Title: UDP-glucuronosyltransferase 2B11 (UGT2B11) in Homo sapiens [O75310]

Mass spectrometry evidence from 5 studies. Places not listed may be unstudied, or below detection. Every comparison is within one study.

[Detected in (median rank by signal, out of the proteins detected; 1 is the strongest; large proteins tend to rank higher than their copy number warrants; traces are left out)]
- LNCaP cells — #4200 of 8800 (1 study)

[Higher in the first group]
- day 11 of differentiation vs day 0 iPSCs, in human Ff-I01 iPSCs differentiated into hepatocyte-like cells in 2D culture: 32× (n=3)
- day 13 of differentiation vs day 0 iPSCs, in human Ff-I01 iPSCs differentiated into hepatocyte-like cells in 2D culture: 27× (n=3)
- day 17 of differentiation vs day 0 iPSCs, in human Ff-I01 iPSCs differentiated into hepatocyte-like cells in 2D culture: 89× (n=2)
- day 21 of differentiation vs day 0 iPSCs, in human Ff-I01 iPSCs differentiated into hepatocyte-like cells in 2D culture: 96× (n=3)
- 10 nM R1881 vs ethanol vehicle, in human LNCaP cells grown in charcoal-stripped serum medium: 5.3× (n=3)

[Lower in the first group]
- 10 mM FAC with copper vs untreated, in human Huh7 hepatoma cells: 1.7× (n=4)

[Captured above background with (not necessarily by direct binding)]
- wild-type envelope pull-down vs control pull-down, in anti-FLAG pull-downs from human Huh7 cells expressing FLAG-tagged dengue virus envelope protein: quantified only in Huh7 WT E (n=3)
- E273T envelope pull-down vs control pull-down, in anti-FLAG pull-downs from human Huh7 cells expressing FLAG-tagged dengue virus envelope protein: quantified only in Huh7 E273T (n=3)